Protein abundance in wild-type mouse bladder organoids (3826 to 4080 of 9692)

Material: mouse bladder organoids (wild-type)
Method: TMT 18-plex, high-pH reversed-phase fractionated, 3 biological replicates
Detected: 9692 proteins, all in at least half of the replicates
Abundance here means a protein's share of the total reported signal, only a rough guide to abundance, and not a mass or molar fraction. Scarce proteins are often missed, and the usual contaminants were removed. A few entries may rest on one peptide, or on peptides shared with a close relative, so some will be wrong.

Limd2: 38 ppm; Nip7: 38 ppm; Crabp2: 38 ppm; Adgre5: 38 ppm; Gpt2: 38 ppm; Hspa13: 38 ppm; Rps6kb1: 38 ppm; Sowahc: 38 ppm; Tma16: 38 ppm; Avl9: 38 ppm; Atf2: 38 ppm; Acsl1: 37 ppm; Vma22: 37 ppm; AU040320: 37 ppm; Brat1: 37 ppm; Sdhd: 37 ppm; Taf1: 37 ppm; Lman2l: 37 ppm; Als2cl: 37 ppm; Txlng: 37 ppm; Gm20498: 37 ppm; Mrpl51: 37 ppm; Kpna4: 37 ppm; Zfp217: 37 ppm; Dmap1: 37 ppm.
Pdcl: 37 ppm; Numb: 37 ppm; Chaf1a: 37 ppm; Polr1d: 37 ppm; Mroh1: 37 ppm; Pafah2: 37 ppm; Lpin3: 37 ppm; Slc9a1: 37 ppm; Slc39a10: 37 ppm; Trub1: 37 ppm; Ifi35: 37 ppm; Lsm2: 37 ppm; Cdkn2aip: 37 ppm; Pank1: 37 ppm; Smyd2: 37 ppm; Bud23: 37 ppm; Ssh3: 37 ppm; Poglut3: 37 ppm; Trappc9: 37 ppm; Mpdz: 37 ppm; Cox7c: 37 ppm; Tep1: 37 ppm; Alox12: 37 ppm; Pef1: 37 ppm; Gtf3c2: 37 ppm.
Lgalsl: 37 ppm; Mcrip1: 37 ppm; Dock5: 37 ppm; Rbms1: 37 ppm; Gnpda2: 37 ppm; Ppie: 37 ppm; Map3k7: 37 ppm; Cbr4: 37 ppm; Tmem102: 37 ppm; Rex1bd: 37 ppm; Taf9: 37 ppm; Prkrip1: 37 ppm; Cenpf: 37 ppm; Xpo6: 37 ppm; Serpinb9: 37 ppm; Med13: 36 ppm; Cep131: 36 ppm; Rb1cc1: 36 ppm; Gmeb2: 36 ppm; Ckap2: 36 ppm; Stx18: 36 ppm; Man1a1: 36 ppm; Synj2: 36 ppm; Med10: 36 ppm; Mpdu1: 36 ppm.
sp[6]: 36 ppm; Nbeal1: 36 ppm; Cdk9: 36 ppm; Coq6: 36 ppm; Foxk2: 36 ppm; Coa7: 36 ppm; Cdh3: 36 ppm; Sars2: 36 ppm; Nfrkb: 36 ppm; Slc4a2: 36 ppm; Rab31: 36 ppm; Ctsl: 36 ppm; Malt1: 36 ppm; Rabggtb: 36 ppm; Atp6v0a2: 36 ppm; Fndc3a: 36 ppm; Clca2: 36 ppm; Cwh43: 36 ppm; Cds2: 36 ppm; Hmga2: 36 ppm; Fbxo28: 36 ppm; Ciapin1: 36 ppm; Mrps2: 36 ppm; Rab23: 36 ppm; Nanp: 36 ppm.
Dph6: 36 ppm; Cdk7: 36 ppm; Morc3: 36 ppm; Plekhg6: 36 ppm; Mkln1: 36 ppm; Kank1: 36 ppm; Fuca1: 36 ppm; Ndc80: 36 ppm; Ankrd28: 36 ppm; Bsdc1: 36 ppm; Tpbg: 36 ppm; Cadm1: 36 ppm; Dnaaf10: 36 ppm; Yes1: 36 ppm; Dock6: 36 ppm; Gab1: 36 ppm; Ccnt2: 36 ppm; Aaas: 36 ppm; Mrps17: 36 ppm; Smim12: 36 ppm; Frmd8: 36 ppm; Ckb: 35 ppm; Sap130: 35 ppm; Ino80: 35 ppm; Tmem205: 35 ppm.
Igf1r: 35 ppm; Stk25: 35 ppm; Stxbp1: 35 ppm; Ppp4r3b: 35 ppm; Trmt10a: 35 ppm; Ephb2: 35 ppm; Jmy: 35 ppm; Yeats4: 35 ppm; Fhod1: 35 ppm; Chd1l: 35 ppm; Agl: 35 ppm; Bcl7a: 35 ppm; Ssu72: 35 ppm; Agpat3: 35 ppm; Ndrg1: 35 ppm; Gon4l: 35 ppm; Mlst8: 35 ppm; Nsrp1: 35 ppm; Suz12: 35 ppm; Ssr2: 35 ppm; Haus3: 35 ppm; Hddc2: 35 ppm; Lrrc57: 35 ppm; Pxk: 35 ppm; Kdm5a: 35 ppm.
Sytl1: 35 ppm; Atxn1: 35 ppm; Ube2d1: 35 ppm; Fanci: 35 ppm; Smn1: 35 ppm; Lancl2: 35 ppm; Pgghg: 35 ppm; Man1a2: 35 ppm; Rps26: 35 ppm; Irgm1: 35 ppm; Atp11c: 35 ppm; Pofut1: 35 ppm; Mgat1: 35 ppm; Evl: 35 ppm; Serpinb8: 35 ppm; Ddx28: 35 ppm; Chkb: 35 ppm; Acot8: 35 ppm; Kdm5b: 34 ppm; Rell1: 34 ppm; Mff: 34 ppm; Edem3: 34 ppm; Csrp1: 34 ppm; Epn1: 34 ppm; Frg1: 34 ppm.
N4bp1: 34 ppm; Pus7l: 34 ppm; Nadk: 34 ppm; Tgs1: 34 ppm; Cers5: 34 ppm; Gnpat: 34 ppm; Gpaa1: 34 ppm; Tjap1: 34 ppm; Ccs: 34 ppm; Ahcyl2: 34 ppm; Pqbp1: 34 ppm; Ccnk: 34 ppm; Lipe: 34 ppm; Suds3: 34 ppm; Alg2: 34 ppm; Mrpl40: 34 ppm; Acad10: 34 ppm; Ptp4a1: 34 ppm; Pex6: 34 ppm; Copz1: 34 ppm; Cfap20: 34 ppm; Sik3: 34 ppm; Trappc13: 34 ppm; Nelfcd: 34 ppm; Praf2: 34 ppm.
Pclaf: 34 ppm; Dlgap4: 34 ppm; Ankrd52: 34 ppm; Rbm12b2: 34 ppm; Exosc8: 34 ppm; Zfp407: 34 ppm; Samd4b: 34 ppm; Pgr: 34 ppm; Rfx5: 34 ppm; Frmpd3: 34 ppm; Nadk2: 34 ppm; Ngly1: 34 ppm; Cog2: 34 ppm; Ashwin (Q922M7): 34 ppm; Smad5: 34 ppm; Hgh1: 34 ppm; Slitrk6: 34 ppm; Cdkn2b: 34 ppm; Srsf10: 34 ppm; Ntpcr: 34 ppm; Naa12: 34 ppm; Slc38a10: 34 ppm; Timm9: 34 ppm; Hira: 34 ppm; Vps39: 34 ppm.
Map2: 34 ppm; Ccdc97: 34 ppm; Ppp1r8: 34 ppm; Mga: 34 ppm; Lpcat1: 34 ppm; Ndufb11: 34 ppm; Nrde2: 34 ppm; Abcc5: 33 ppm; Pign: 33 ppm; Mrpl50: 33 ppm; Zfp809: 33 ppm; Litaf: 33 ppm; Wipf3: 33 ppm; Antxr2: 33 ppm; Stim2: 33 ppm; Flad1: 33 ppm; Arid4a: 33 ppm; Cnnm3: 33 ppm; Htra2: 33 ppm; Frrs1: 33 ppm; Dnajc24: 33 ppm; Npepl1: 33 ppm; Itfg1: 33 ppm; Cdkal1: 33 ppm; Fndc3b: 33 ppm.
Tmbim6: 33 ppm; Polr3c: 33 ppm; Utp15: 33 ppm; Tom1l2: 33 ppm; Rsbn1: 33 ppm.